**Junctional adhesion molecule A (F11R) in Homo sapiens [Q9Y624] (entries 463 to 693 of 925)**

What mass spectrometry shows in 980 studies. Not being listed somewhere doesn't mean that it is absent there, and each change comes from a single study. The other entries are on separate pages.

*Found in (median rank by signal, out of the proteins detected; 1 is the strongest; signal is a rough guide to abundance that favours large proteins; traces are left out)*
GAMG cells | #3400 of 6600 (1 study)
foreskin fibroblasts | #4000 of 9000 (1 study)
HFFF-TERT fibroblasts (Homo sapiens with Human betaherpesvirus 5) | #3800 of 7800 (1 study)
pericytes (Homo sapiens with Severe acute respiratory syndrome coronavirus 2) | #3400 of 6500 (1 study)
ovarian clear cell carcinoma cells | #3300 of 6100 (1 study)
anterior lens capsule | #3200 of 5500 (1 study)
stem cell-derived cardiomyocyte aggregates | #2700 of 4000 (1 study)
SW1990 cells | #3600 of 7000 (1 study)
Ewing sarcoma cells | #3700 of 7300 (1 study)
right atrial appendage | #2700 of 3900 (1 study)
myocardium | #3400 of 6000 (1 study)
MDA-MB-415 cells | #2800 of 4000 (1 study)
LM2 cells | #3800 of 7400 (1 study)
pericytes (Homo sapiens with Human immunodeficiency virus 1 with Severe acute respiratory syndrome coronavirus 2) | #3600 of 6500 (1 study)
OCI-AML5 cells | #3400 of 5900 (1 study)
dermal microvascular endothelial cells | #3600 of 6700 (2 studies, 3400 to 3800)
iPSC-derived midbrain progenitor cells | #3600 of 6700 (1 study)
bladder cancer cell lines | #3100 of 4900 (1 study)
neural progenitor cells | #3900 of 7500 (2 studies, 3800 to 4000)
valve interstitial cells | #3900 of 7600 (1 study)
OV81.2 cells | #3800 of 7200 (1 study)
MV4-11 cells | #4200 of 8400 (2 studies, 3600 to 4700)
SK-MEL-147 cells | #4100 of 8000 (1 study)
brain | #3700 of 6300 (1 study)
THP-1 cells (Homo sapiens with Semliki Forest virus) | #3200 of 4900 (1 study)
A549-ACE2 cells (Homo sapiens with Severe acute respiratory syndrome-related coronavirus) | #3500 of 5700 (1 study)
RS4;11 cells | #3500 of 5800 (1 study)
CD4+ CAR-T cells | #3300 of 5100 (1 study)
OVCAR-8 cells | #3700 of 6300 (2 studies, 3600 to 3800)
HUVEC-CS cells | #3600 of 5900 (1 study)
pericytes | #3800 of 6500 (1 study)
left ventricle | #3900 of 6700 (2 studies, 3500 to 4200)
U1 cells (Homo sapiens with Human immunodeficiency virus 1) | #3800 of 6400 (1 study)
SIG-M5 cells | #3600 of 5800 (1 study)
LP-1 cells | #4300 of 8100 (1 study)
SD-1 cells | #3600 of 5700 (1 study)
cholangiocytes | #4200 of 7500 (1 study)
right atrium | #3500 of 5200 (1 study)
A673 cells | #3900 of 6300 (1 study)
WM239A cells | #4200 of 7200 (1 study)
DKFZ-BT66 cells | #3800 of 5700 (1 study)
cultured adipocytes | #3900 of 6000 (1 study)
HFFF2 cells (Homo sapiens with Human betaherpesvirus 5) | #4200 of 6800 (1 study)
PNT1A cells | #3700 of 5300 (1 study)
iPSC-derived dopaminergic neurons | #4700 of 8800 (1 study)
glioma stem cells | #4300 of 7000 (1 study)
CD8+ CAR-T cells | #4100 of 6400 (1 study)
K029A cells | #4100 of 6300 (1 study)
SNU-423 cells | #4200 of 6600 (1 study)
iPSC-derived retinal pigment epithelium | #4500 of 7600 (1 study)
HT-1080 cells | #4900 of 8500 (2 studies, 4900 to 5000)
MIA PaCa-2 cells | #4800 of 7700 (2 studies, 3700 to 6000)
iPSC-derived neural cells | #5100 of 8300 (1 study)
RKO cells | #4800 of 7000 (1 study)
mesenchymal stem cells | #5100 of 7500 (1 study)
medulloblastoma | #5400 of 8200 (1 study)
medulloblastoma tumor | #5500 of 8300 (1 study)
1321N1 cells | #6700 of 11000 (1 study)

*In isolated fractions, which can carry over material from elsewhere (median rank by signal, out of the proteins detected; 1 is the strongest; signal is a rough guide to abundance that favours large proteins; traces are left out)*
N/TERT keratinocytes, cell surface | #9 of 2800 (1 study)
colorectal cancer organoids, culture medium | #23 of 3700 (1 study)
MM.1S cells, cell surface | #31 of 2900 (1 study)
HaCaT cells, cell surface | #37 of 1100 (1 study)
kidney organoids, cell surface | #27 of 350 (1 study)
myeloma cell lines, cell surface | #47 of 850 (1 study)
SUP-B15 cells, cell surface | #79 of 2300 (1 study)
TOM-1 cells, cell surface | #86 of 2300 (1 study)
SEM cells, cell surface | #90 of 2400 (1 study)
P493-6 cells, membranes | #98 of 2700 (1 study)
B-ALL cell lines, cell surface | #54 of 750 (1 study)
pancreatic cancer cell lines, cell surface | #120 of 3600 (1 study)
BEL-1 cells, cell surface | #100 of 2300 (1 study)
RPMI 8226 cells, cell surface | #120 of 2900 (2 studies, 110 to 120)
REH cells, cell surface | #100 of 2300 (1 study)
induced pluripotent stem cells, mitochondria-enriched membranes | #140 of 3300 (1 study)
T128 cells, cell surface | #130 of 2800 (1 study)
Caco-2 cells, culture medium | #120 of 2100 (2 studies, 94 to 140)
lung, extracellular vesicles | #110 of 1800 (1 study)
BJAB cells, cell surface | #81 of 940 (1 study)
HCC4011 cells, culture medium | #80 of 850 (1 study)
H1975 cells, culture medium | #75 of 640 (1 study)
COLO 205 cells, extracellular vesicles | #140 of 2100 (1 study)
KOPN-8 cells, cell surface | #150 of 2100 (1 study)
platelets, extracellular vesicles | #76 of 570 (2 studies, 39 to 110)
ARH-77 cells, cell surface | #160 of 2500 (1 study)
CD14+ monocytes, cell surface | #73 of 500 (1 study)
1411H cells, culture medium | #100 of 990 (1 study)
monocytes, cell surface | #74 of 500 (1 study)
THP-1 cells, cell surface | #83 of 540 (1 study)
EBV B lymphoblastoid cells, cell surface | #190 of 2700 (1 study)
AMO-1 cells, cell surface | #190 of 2600 (3 studies, 150 to 220)
HF-TERT fibroblasts, cell surface (Homo sapiens with human cytomegalovirus) | #150 of 1700 (1 study)
COLO 205 cells, culture medium | #180 of 2200 (1 study)
PANC-1 cells, cell surface | #160 of 1400 (1 study)
HCT116 cells, extracellular vesicles | #180 of 1800 (1 study)
A549 cells, early endosomes (Homo sapiens with Influenza A virus) | #360 of 7400 (1 study)
MCF-12F cells, mitochondria | #200 of 2100 (1 study)
LAPC-4 cells, extracellular vesicles | #340 of 5600 (1 study)
BV-173 cells, cell surface | #220 of 2500 (1 study)
CD138+ myeloma plasma cells, cell surface | #110 of 510 (1 study)
16HBE14o- cells, extracellular vesicles | #170 of 1200 (1 study)
HT-29 cells, extracellular vesicles | #240 of 2300 (1 study)
L363 cells, cell surface | #270 of 3000 (1 study)
BxPC-3 cells, culture medium | #260 of 2600 (1 study)
Caco-2 cells, membranes | #270 of 2600 (1 study)
A549 cells, late endosomes (Homo sapiens with Influenza A virus) | #460 of 7200 (1 study)
red blood cells, membranes | #180 of 1100 (1 study)
HCT116 cells, membranes | #310 of 3100 (2 studies, 220 to 410)
MCF10A cells, extracellular vesicles | #220 of 1500 (2 studies, 180 to 270)
MCF-7 cells, extracellular vesicles | #260 of 2100 (1 study)
HT-29 cells, culture medium | #260 of 2200 (1 study)
HCC4006 cells, culture medium | #160 of 850 (1 study)
blood plasma, extracellular vesicles | #190 of 1100 (6 studies, 99 to 300)
Man-13 embryonic stem cells, culture medium | #280 of 2300 (1 study)
RS4;11 cells, cell surface | #300 of 2600 (1 study)
PC-3 cells, extracellular vesicles | #170 of 830 (2 studies, 120 to 220)
plasma cells, cell surface | #350 of 3500 (1 study)
H3255 cells, culture medium | #170 of 840 (1 study)
HaCaT cells, culture medium | #220 of 1300 (1 study)
amniotic fluid, extracellular vesicles | #360 of 3400 (3 studies, 350 to 390)
Caco-2 cells, extracellular vesicles | #250 of 1700 (1 study)
platelets, secretome | #270 of 1900 (1 study)
virions (Zaire ebolavirus with Homo sapiens) | #360 of 3300 (1 study)
MOLM-14 cells, extracellular vesicles | #340 of 2800 (1 study)
K562 cells, mitochondria insoluble fraction | #330 of 2700 (1 study)
K562 cells, extracellular vesicles | #270 of 1700 (2 studies)
umbilical vein endothelial cells, mitochondria (Homo sapiens with Acinetobacter baumannii) | #340 of 2600 (1 study)
pancreatic cancer cell lines, nucleus | #360 of 2800 (1 study)
breast cancer cell lines, culture medium | #260 of 1500 (1 study)
SW480 cells, extracellular vesicles | #320 of 2000 (1 study)
PLB-985 cells, extracellular vesicles (Homo sapiens with Aspergillus fumigatus) | #280 of 1500 (1 study)
NCCIT cells, membranes | #420 of 3400 (1 study)
PLB-985 cells, extracellular vesicles | #280 of 1500 (1 study)
LS1034 cells, culture medium | #560 of 5700 (1 study)
DOK cells, migrasomes | #360 of 2300 (1 study)
keratinocytes, culture medium | #320 of 1600 (1 study)
metastatic melanoma tissue, extracellular vesicles | #620 of 6000 (1 study)
skin, amyloid fibril extract | #350 of 1900 (1 study)
LoVo cells, extracellular vesicles | #360 of 2000 (1 study)
HEK293 cells, mitochondria | #690 of 7000 (2 studies, 530 to 840)
HBEC34-KT cells, culture medium | #300 of 1400 (1 study)
RL95-2 cells, extracellular vesicles | #320 of 1400 (1 study)
adipocytes, extracellular vesicles | #260 of 920 (1 study)
HCC4018 cells, culture medium | #320 of 1500 (1 study)
umbilical vein endothelial cells, mitochondria | #460 of 2900 (1 study)
OVCAR-8 cells, cell surface | #310 of 1300 (1 study)
cardiac progenitor cells, extracellular vesicles | #330 of 1300 (1 study)
MIHA cells, extracellular vesicles | #390 of 1800 (1 study)
AsPC-1 cells, culture medium | #340 of 1300 (1 study)
naive pluripotent stem cells, chromatin | #690 of 5600 (1 study)
BxPC-3 cells, extracellular vesicles (Homo sapiens with Rattus norvegicus) | #290 of 960 (1 study)
ARPE-19 cells, early endosomes | #470 of 2600 (1 study)
T47D cells, mitochondria | #430 of 2100 (1 study)
LoVo cells, culture medium | #450 of 2100 (1 study)
Expi293F cells, extracellular vesicles | #520 of 2900 (1 study)
myeloma plasma cells, cell surface | #440 of 2000 (1 study)
ARPE-19 cells, extracellular vesicles | #410 of 1700 (1 study)
HEK293T cells, extracellular vesicles | #480 of 2300 (4 studies, 280 to 630)
HUVEC, extracellular matrix deposit | #410 of 1700 (1 study)
pancreatic cancer cell lines, culture medium | #560 of 2900 (2 studies, 160 to 960)
MCF7 cells, membrane and organelle fraction | #450 of 1800 (1 study)
PNT2 cells, membranes | #580 of 3000 (1 study)
induced pluripotent stem cells, culture medium | #440 of 1600 (1 study)
SK-BR-3 cells, membranes | #550 of 2500 (1 study)
ascites, extracellular vesicles | #630 of 2900 (1 study)
NCI-H358 cells in decellularized lung scaffold, extracellular matrix extract (Homo sapiens with Rattus norvegicus) | #630 of 3000 (1 study)
NCI-H358 tumoroids, extracellular matrix extract | #600 of 2500 (1 study)
nasal epithelial cells, mucus | #760 of 4000 (1 study)
PANC-1 cells, extracellular vesicles | #610 of 2500 (1 study)
HCT116 cells, culture medium | #600 of 2400 (2 studies, 520 to 680)
pancreatic ductal adenocarcinoma cells, secretome | #690 of 3100 (1 study)
16HBE14o- cells, microvesicles (Homo sapiens with Mycobacteroides abscessus) | #860 of 4500 (1 study)
glomerulus, cellular fraction | #610 of 2300 (1 study)
cerebral cortex, microvessels | #1000 of 6100 (1 study)
K562 cells, mitochondria soluble fraction | #610 of 2200 (1 study)
HCT116 cells, mitochondria | #700 of 2700 (1 study)
MDA-MB-468 cells, culture medium | #660 of 2400 (1 study)
lung, soluble fraction | #640 of 2300 (1 study)
16HBE14o- cells, microvesicles | #870 of 3800 (1 study)
ARPE-19 cells, late endosomes | #700 of 2400 (1 study)
HEK293T cells, mitochondria | #790 of 2900 (1 study)
HEK293T cells, lysosomes | #760 of 2600 (1 study)
K562 cells, lysosomes | #910 of 3700 (1 study)
LNCaP cells, extracellular vesicles | #960 of 3800 (1 study)
brain microvascular endothelial cells, extracellular vesicles | #840 of 2900 (1 study)
colorectal cancer cell lines, culture medium | #1000 of 4100 (1 study)
bronchial epithelial cells, mucus | #1000 of 4000 (1 study)
vascular smooth muscle cells, extracellular vesicles | #1100 of 3900 (1 study)
SW480 cells, culture medium | #1300 of 5100 (1 study)
Huh7 cells, cytoplasm | #1400 of 5700 (1 study)
glioblastoma cells, mitochondria-associated membranes | #1800 of 7500 (1 study)

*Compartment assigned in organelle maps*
plasma membrane | Flp-In 293 cells, HCC827 cells, NCI-H322 cells, HEK293 cells, THP-1 cells, A549 cells

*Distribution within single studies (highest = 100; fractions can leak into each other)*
endometrium cancer cell lines 100, upper aerodigestive tract cancer cell lines 82, esophagus cancer cell lines 76, urinary tract cancer cells 60, down to autonomic ganglia cancer cell lines 9
HBMEC/ciB cells plasma membrane 100, HBMEC/ciB cells crude membranes 50, hCMEC/D3 cells plasma membrane 44, hCMEC/D3 cells crude membranes 22
HCC38 cells 100, BT-20 cells 78, T47D cells 71, HCC1143 cells 67, down to MDA-MB-157 cells 29
HCC1937 cells 100, HCC1599 cells 80, HCC2157 cells 73, SUM185PE cells 69, down to BT-549 cells 25
hepatocytes 100, Kupffer cells 34, liver sinusoidal endothelial cells 27, hepatic stellate cells 7
induced pluripotent stem cells 100, embryoid bodies 46, foreskin fibroblasts 8
HT-29 cells 100, induced pluripotent stem cells 77, RKO cells 12
embryonic stem cells 100, embryoid bodies 60, foreskin fibroblasts 39
embryoid bodies 100, embryonic stem cells 52, foreskin fibroblasts 25
TOM-1 cells cell surface 100, SEM cells cell surface 83, SUP-B15 cells cell surface 74, REH cells cell surface 67, down to RS4;11 cells cell surface 14
PL-21 cells 100, Kasumi-1 cells 92, HL-60 cells 84, SKM-1 cells 71, down to OCI-AML3 cells 12
COG-LL-394h cells 100, COG-LL-355h cells 66, COG-LL-356h cells 55, CCRF-SB cells 55, down to Jurkat cells 8
KYSE-270 cells 100, COR-L24 cells 90, SU.86.86 cells 47, TT cells 27
embryonic stem cells 100, 2102Ep cells 99
NUGC cells 100, MKN cells 47
CAL-33 cells 100, HEK293T cells 14, SK-N-AS cells 5, Jurkat cells 5
skull 100, vertebra 85, pelvis 45
adipocytes 100, white adipose tissue 53, stromal vascular fraction 41
HCT116 cells 100, HEK293T cells 27, RPE1 cells 12, U2OS cells 2
HuH-6 cells 100, Hep3B cells 78, PLC/PRF/5 cells 28, Huh7 cells 24, down to SNU-387 cells 2
A431 cells 100, MCF7 cells 81, NCI-H2030 cells 47, K562 cells 40, down to Jurkat cells 10
HPAC cells 100, Panc 10.05 cells 64, AsPC-1 cells 39, PANC-1 cells 26, down to MIA PaCa-2 cells 4
HepG2 cells 100, A549 cells 48, K562 cells 46, LNCaP cells 45, down to Jurkat cells 5
Huh-6 cells 100, Hep3B cells 78, PLC/PRF/5 cells 28, Huh7 cells 24, down to SNU-387 cells 2
NCI-H1975 cells culture medium 100, NCI-H1437 cells culture medium 58, NCI-H23 cells culture medium 18
JHOC-5 cells 100, CaOV3 cells 38, NIH:OVCAR-3 cells 36, KURAMOCHI cells 25, down to A2780 cells 3
fractions of neural stem cells: nucleus 100, whole 75, cytosol 39
MCF-12F cells mitochondria 100, T47D cells mitochondria 30, MDA-MB-231 cells mitochondria 12
MCF10A cells 100, MDA-MB-231 cells 28, BT-549 cells 2
fractions of MDA-MB-231 cells: large extracellular vesicles 100, motile vesicles 56, small extracellular vesicles 54, blebbisomes 42

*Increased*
vemurafenib (24 h) vs untreated [human A375 melanoma cells]: 2.1-fold (n=3)
riboflavin-deficient vs 1 µM riboflavin medium, 144 h [human A375 melanoma cells]: 1.6-fold (n=5)
NS1 G184R vs NS1 G184 virus (dsRNA-binding mutant, F103/M106 background) [human A549 cells]: 1.6-fold (n=6)
dexamethasone (1 µM, 48 h) vs untreated [human A549 lung adenocarcinoma cells]: 1.7-fold (n=4)
4 Gy ionizing radiation vs unirradiated, both control siRNA [human A549 lung carcinoma cells]: 1.5-fold (n=3)
3D culture vs 2D adherent culture, control shGFP cells [human A673 Ewing sarcoma cells]: 1.5-fold (n=3)
SARS-CoV-2 infection vs mock [primary human brain astrocytes cultured from healthy cortical tissue]: 1.6-fold (n=3)
HIV-1 and SARS-CoV-2 co-infection vs mock [primary human brain astrocytes cultured from healthy cortical tissue]: 1.8-fold (n=3)
EBV infection (4 days) vs uninfected [primary B cells isolated from human peripheral blood and cultured]: 1.6-fold (n=3)
EBV infection (7 days) vs uninfected [primary B cells isolated from human peripheral blood and cultured]: 2.5-fold (n=3)